Title: 2510039O18Rikl – RIKEN cDNA 2510039O18 gene like, Rattus norvegicus

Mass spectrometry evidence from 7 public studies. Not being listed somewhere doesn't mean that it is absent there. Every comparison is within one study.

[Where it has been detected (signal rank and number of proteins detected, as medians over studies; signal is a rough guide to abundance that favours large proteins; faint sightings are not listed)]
  glomerulus; no. 1900 of 6200 (1 study)
  submandibular gland; no. 2100 of 4700 (1 study)
  INS-1 cells; no. 2400 of 5000 (1 study)
  kidney tubules; no. 2700 of 5900 (1 study)
  prostate; no. 2400 of 3900 (1 study)
  bone marrow mesenchymal stromal cells; no. 3500 of 7300 (1 study)
  INS-1E cells; no. 4500 of 10000 (1 study)
  cultured neuronal cells; no. 4000 of 6300 (1 study)

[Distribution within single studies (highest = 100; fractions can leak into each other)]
  fractions of INS-1E cells: membranes 100, whole 52, nucleus 36

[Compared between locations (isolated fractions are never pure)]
  membrane fraction vs total lysate, in Rattus norvegicus INS-1E cells: 1.6× higher (n=3)